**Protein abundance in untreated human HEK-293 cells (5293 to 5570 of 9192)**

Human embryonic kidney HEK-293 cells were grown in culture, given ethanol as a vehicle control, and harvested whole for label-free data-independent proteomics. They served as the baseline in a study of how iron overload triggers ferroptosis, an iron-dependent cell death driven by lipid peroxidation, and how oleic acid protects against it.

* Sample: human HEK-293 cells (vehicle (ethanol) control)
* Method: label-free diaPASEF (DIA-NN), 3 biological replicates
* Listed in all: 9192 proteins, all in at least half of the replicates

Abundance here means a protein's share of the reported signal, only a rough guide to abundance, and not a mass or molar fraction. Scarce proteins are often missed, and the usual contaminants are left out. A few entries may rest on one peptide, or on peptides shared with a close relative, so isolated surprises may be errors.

| rank | gene | abundance (ppm) |
| --- | --- | --- |
| 5293 | BLTP3B | 25 |
| 5294 | DDHD1 | 25 |
| 5295 | OIP5 | 25 |
| 5296 | PCF11 | 25 |
| 5297 | NCOA2 | 25 |
| 5298 | FIRRM | 25 |
| 5299 | CHCHD6 | 25 |
| 5300 | DNAJC5 | 25 |
| 5301 | ATAD5 | 25 |
| 5302 | MED21 | 25 |
| 5303 | POLB | 25 |
| 5304 | AP1S1 | 25 |
| 5305 | GLB1L2 | 25 |
| 5306 | ZNF574 | 25 |
| 5307 | RB1 | 25 |
| 5308 | PJA2 | 25 |
| 5309 | ERCC6 | 25 |
| 5310 | CCHCR1 | 25 |
| 5311 | CEP192 | 25 |
| 5312 | SPECC1 | 25 |
| 5313 | PRNP | 25 |
| 5314 | ALKBH6 | 25 |
| 5315 | RERE | 25 |
| 5316 | ATM | 25 |
| 5317 | KNSTRN | 25 |
| 5318 | PFN3 | 25 |
| 5319 | WEE1 | 25 |
| 5320 | BRAF | 25 |
| 5321 | PHAF1 | 25 |
| 5322 | DHX35 | 25 |
| 5323 | JADE3 | 25 |
| 5324 | SCARF2 | 25 |
| 5325 | APH1A | 25 |
| 5326 | TANGO6 | 25 |
| 5327 | BLTP2 | 25 |
| 5328 | BRD7 | 25 |
| 5329 | NFX1 | 25 |
| 5330 | SMPDL3B | 25 |
| 5331 | SELENOH | 25 |
| 5332 | MPO | 25 |
| 5333 | GIGYF1 | 25 |
| 5334 | IFT81 | 25 |
| 5335 | CACNA2D1 | 25 |
| 5336 | TGIF2 | 25 |
| 5337 | HMGN4 | 25 |
| 5338 | ZBTB10 | 25 |
| 5339 | CDKL5 | 25 |
| 5340 | TTC33 | 25 |
| 5341 | RHOQ | 25 |
| 5342 | ZNF483 | 25 |
| 5343 | ALAS1 | 25 |
| 5344 | SLC25A20 | 25 |
| 5345 | PREB | 24 |
| 5346 | STK11 | 24 |
| 5347 | TSEN15 | 24 |
| 5348 | FANCL | 24 |
| 5349 | HPS5 | 24 |
| 5350 | STX17 | 24 |
| 5351 | DHODH | 24 |
| 5352 | PRPF18 | 24 |
| 5353 | APLP2 | 24 |
| 5354 | BAP1 | 24 |
| 5355 | ADGRL2 | 24 |
| 5356 | CLCN3 | 24 |
| 5357 | IFT172 | 24 |
| 5358 | REL | 24 |
| 5359 | MMS22L | 24 |
| 5360 | RPS6KA5 | 24 |
| 5361 | SAP130 | 24 |
| 5362 | MCUR1 | 24 |
| 5363 | LPGAT1 | 24 |
| 5364 | PABIR1 | 24 |
| 5365 | BDH1 | 24 |
| 5366 | CCNL2 | 24 |
| 5367 | TAP1 | 24 |
| 5368 | EIF4EBP2 | 24 |
| 5369 | WARS2 | 24 |
| 5370 | ELP5 | 24 |
| 5371 | SMYD3 | 24 |
| 5372 | ITSN2 | 24 |
| 5373 | C9orf40 | 24 |
| 5374 | FAM20B | 24 |
| 5375 | CHD2 | 24 |
| 5376 | POP5 | 24 |
| 5377 | STXBP4 | 24 |
| 5378 | SCFD2 | 24 |
| 5379 | STARD3NL | 24 |
| 5380 | TGS1 | 24 |
| 5381 | ARK2N | 24 |
| 5382 | SLC12A7 | 24 |
| 5383 | COG8 | 24 |
| 5384 | TATDN3 | 24 |
| 5385 | TOP3B | 24 |
| 5386 | KIDINS220 | 24 |
| 5387 | AGTPBP1 | 24 |
| 5388 | POC1A | 24 |
| 5389 | DOLK | 24 |
| 5390 | NR2F6 | 24 |
| 5391 | ANKRD39 | 24 |
| 5392 | SNAPC5 | 24 |
| 5393 | HUS1 | 24 |
| 5394 | PPP2CB | 24 |
| 5395 | THTPA | 24 |
| 5396 | GSTM2 | 24 |
| 5397 | POT1 | 24 |
| 5398 | PRUNE1 | 24 |
| 5399 | MYD88 | 24 |
| 5400 | PRTFDC1 | 24 |
| 5401 | PRKAR2B | 24 |
| 5402 | RWDD4 | 24 |
| 5403 | B4GALT1 | 24 |
| 5404 | NAB2 | 24 |
| 5405 | KIF15 | 24 |
| 5406 | SMYD5 | 24 |
| 5407 | BIRC2 | 24 |
| 5408 | TOR1B | 24 |
| 5409 | UTP23 | 24 |
| 5410 | SLC4A8 | 24 |
| 5411 | ZFYVE27 | 24 |
| 5412 | DRAM2 | 24 |
| 5413 | SMCR8 | 24 |
| 5414 | MCC | 24 |
| 5415 | CNPY4 | 24 |
| 5416 | TSC22D4 | 24 |
| 5417 | IQCJ-SCHIP1/SCHIP1 | 24 |
| 5418 | CNNM4 | 24 |
| 5419 | CREB1 | 24 |
| 5420 | PALS1 | 24 |
| 5421 | CDC7 | 24 |
| 5422 | TM9SF1 | 24 |
| 5423 | ZBTB34 | 24 |
| 5424 | TMED8 | 24 |
| 5425 | FAM98C | 24 |
| 5426 | USP36 | 24 |
| 5427 | TRAPPC9 | 24 |
| 5428 | NHEJ1 | 24 |
| 5429 | PHKB | 24 |
| 5430 | EXTL2 | 24 |
| 5431 | YPEL5 | 24 |
| 5432 | LMF2 | 24 |
| 5433 | TTC21B | 24 |
| 5434 | MTM1 | 24 |
| 5435 | ENDOD1 | 24 |
| 5436 | RSRC1 | 24 |
| 5437 | ZFAND1 | 24 |
| 5438 | SRXN1 | 24 |
| 5439 | SYNE1 | 24 |
| 5440 | P4HTM | 24 |
| 5441 | PGS1 | 24 |
| 5442 | OARD1 | 24 |
| 5443 | CYB561D2 | 24 |
| 5444 | TONSL | 24 |
| 5445 | CBX4 | 24 |
| 5446 | CEP95 | 24 |
| 5447 | CCNT1 | 24 |
| 5448 | DNA2 | 23 |
| 5449 | H6PD | 23 |
| 5450 | CEP131 | 23 |
| 5451 | SHC1 | 23 |
| 5452 | RAPH1 | 23 |
| 5453 | ZNF800 | 23 |
| 5454 | NEK4 | 23 |
| 5455 | MAP4K5 | 23 |
| 5456 | NBEAL2 | 23 |
| 5457 | TYSND1 | 23 |
| 5458 | SLC11A2 | 23 |
| 5459 | RASSF5 | 23 |
| 5460 | EMB | 23 |
| 5461 | BIN3 | 23 |
| 5462 | TMEM9 | 23 |
| 5463 | SMPD2 | 23 |
| 5464 | CYLD | 23 |
| 5465 | CLK1 | 23 |
| 5466 | KHDC4 | 23 |
| 5467 | EPB41L5 | 23 |
| 5468 | DHRS11 | 23 |
| 5469 | RFX3 | 23 |
| 5470 | NSMCE3 | 23 |
| 5471 | MYO5A | 23 |
| 5472 | CACUL1 | 23 |
| 5473 | PCGF5 | 23 |
| 5474 | MRM2 | 23 |
| 5475 | CREG1 | 23 |
| 5476 | TMEM102 | 23 |
| 5477 | FAM32A | 23 |
| 5478 | ZNF8 | 23 |
| 5479 | KDM2B | 23 |
| 5480 | PMS2 | 23 |
| 5481 | RAD1 | 23 |
| 5482 | ZNF121 | 23 |
| 5483 | ASXL2 | 23 |
| 5484 | COG4 | 23 |
| 5485 | SH3GL3 | 23 |
| 5486 | NPTX1 | 23 |
| 5487 | FBXL12 | 23 |
| 5488 | FUNDC1 | 23 |
| 5489 | ACSS3 | 23 |
| 5490 | TPBG | 23 |
| 5491 | CEMIP2 | 23 |
| 5492 | AKT1 | 23 |
| 5493 | CLDN1 | 23 |
| 5494 | OFD1 | 23 |
| 5495 | DYNC2LI1 | 23 |
| 5496 | RNF121 | 23 |
| 5497 | ATG16L1 | 23 |
| 5498 | C5orf22 | 23 |
| 5499 | CYB5R4 | 23 |
| 5500 | RBIS | 23 |
| 5501 | GLIPR2 | 23 |
| 5502 | EHBP1L1 | 23 |
| 5503 | CKAP2L | 23 |
| 5504 | IFRD1 | 23 |
| 5505 | FAM171B | 23 |
| 5506 | PKP4 | 23 |
| 5507 | SERAC1 | 23 |
| 5508 | UBE2J1 | 23 |
| 5509 | PNMA1 | 23 |
| 5510 | RAPGEF1 | 23 |
| 5511 | TRMT10A | 23 |
| 5512 | RIPK2 | 23 |
| 5513 | PIGG | 23 |
| 5514 | ZER1 | 23 |
| 5515 | NCOA7 | 23 |
| 5516 | ABLIM1 | 23 |
| 5517 | ZC3H8 | 23 |
| 5518 | ZNF106 | 23 |
| 5519 | KLHL11 | 23 |
| 5520 | MAN1B1 | 23 |
| 5521 | ITPR2 | 23 |
| 5522 | INPP5K | 23 |
| 5523 | HAUS7 | 23 |
| 5524 | ABCB11 | 23 |
| 5525 | BAG4 | 23 |
| 5526 | RTEL1 | 23 |
| 5527 | PASK | 23 |
| 5528 | VPS41 | 23 |
| 5529 | PTPRK | 23 |
| 5530 | ATP11C | 23 |
| 5531 | SESN3 | 23 |
| 5532 | ARID3A | 23 |
| 5533 | ISL2 | 23 |
| 5534 | BLOC1S1 | 23 |
| 5535 | PEX3 | 23 |
| 5536 | ANTXR2 | 23 |
| 5537 | ZFX | 23 |
| 5538 | JAK1 | 23 |
| 5539 | PPP2R2D | 23 |
| 5540 | CNNM1 | 23 |
| 5541 | MAD2L1BP | 23 |
| 5542 | CDK8 | 23 |
| 5543 | CCDC186 | 23 |
| 5544 | ARHGEF10 | 23 |
| 5545 | POMT1 | 23 |
| 5546 | MAF1 | 23 |
| 5547 | ABCB6 | 23 |
| 5548 | TRMT13 | 23 |
| 5549 | RAF1 | 23 |
| 5550 | ZNF609 | 23 |
| 5551 | RNF123 | 23 |
| 5552 | MYH11 | 23 |
| 5553 | RFTN1 | 23 |
| 5554 | GNG7 | 22 |
| 5555 | SLC35B2 | 22 |
| 5556 | RBM15B | 22 |
| 5557 | TCEAL1 | 22 |
| 5558 | NFAT5 | 22 |
| 5559 | LRRFIP2 | 22 |
| 5560 | SYNE3 | 22 |
| 5561 | CCDC9 | 22 |
| 5562 | ATRN | 22 |
| 5563 | KDM3A | 22 |
| 5564 | FXYD5 | 22 |
| 5565 | SIX1 | 22 |
| 5566 | ALKBH1 | 22 |
| 5567 | BEND3 | 22 |
| 5568 | PPP1R14B | 22 |
| 5569 | UGT2B10 | 22 |
| 5570 | TAPBP | 22 |